Title: PFKL ATP-dependent 6-phosphofructokinase in Sus scrofa

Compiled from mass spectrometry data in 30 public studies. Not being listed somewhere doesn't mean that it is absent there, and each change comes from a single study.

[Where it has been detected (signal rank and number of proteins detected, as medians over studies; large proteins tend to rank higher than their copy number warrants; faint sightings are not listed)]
- pituitary gland: no. 320 of 6400 (1 study)
- left atrium: no. 380 of 5200 (1 study)
- left ventricle: no. 410 of 5000 (1 study)
- right ventricle: no. 440 of 5000 (1 study)
- pancreatic ductal organoids: no. 570 of 8300 (1 study)
- right atrium: no. 480 of 5200 (1 study)
- airway leukocytes: no. 360 of 2400 (1 study)
- granulosa cells: no. 450 of 3700 (2 studies, 410 to 500)
- anterior pituitary cells: no. 660 of 6400 (1 study)
- endometrium: no. 660 of 5100 (1 study)
- caudate nucleus: no. 660 of 5100 (1 study)
- lung lower lobe: no. 540 of 3200 (1 study)
- pancreas: no. 790 of 6500 (2 studies, 510 to 1100)
- lung upper lobe: no. 550 of 2900 (1 study)
- liver: no. 640 of 3700 (2 studies, 400 to 880)
- peripheral blood mononuclear cells: no. 640 of 2800 (1 study)
- IPEC-J2 cells: no. 560 of 2000 (1 study)
- jejunum: no. 740 of 3500 (1 study)
- IPEC-J2 cells (Sus scrofa with Salmonella enterica): no. 580 of 2100 (1 study)
- cerebral cortex: no. 870 of 4600 (1 study)
- lung: no. 700 of 2800 (2 studies, 540 to 870)
- proximal colon: no. 790 of 3500 (1 study)
- kidney: no. 780 of 3300 (1 study)
- lung: no. 900 of 4200 (2 studies, 420 to 1400)
- stomach fundus: no. 690 of 2400 (1 study)
- breast: no. 660 of 2200 (1 study)
- cecum: no. 850 of 3500 (1 study)
- duodenum: no. 840 of 3500 (1 study)
- heart left ventricle: no. 830 of 2400 (2 studies, 770 to 890)
- oocytes: no. 1000 of 1700 (1 study)
- stomach pylorus: no. 1400 of 3000 (1 study)
- longissimus dorsi muscle: no. 1800 of 5100 (1 study)
- heart: no. 1300 of 2400 (1 study)
- distal colon: no. 1600 of 3200 (1 study)
- skeletal muscle: no. 1700 of 3000 (1 study)
- ileum: no. 2000 of 3300 (1 study)

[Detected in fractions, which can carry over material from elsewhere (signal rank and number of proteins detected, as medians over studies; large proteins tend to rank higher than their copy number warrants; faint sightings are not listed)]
- gastric parietal cells, tubulovesicles: no. 390 of 2400 (1 study)
- gastric parietal cells, stimulation-associated vesicles: no. 410 of 2400 (1 study)
- liver, microsomes: no. 450 of 1800 (1 study)

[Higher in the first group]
- Duchenne muscular dystrophy model (DMD exon 52 deletion) vs wild type [skeletal muscle (tibialis cranialis) of 3.5-month-old pigs]: 1.6x (n=3)

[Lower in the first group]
- 6 months vs 0 months old, large-body Lijiang pigs [longissimus dorsi muscle of large-body Lijiang pigs]: 2.3x (n=3)
- 6 months vs 0 months old, small-body Lijiang pigs [longissimus dorsi muscle of small-body Lijiang pigs]: 2x (n=3)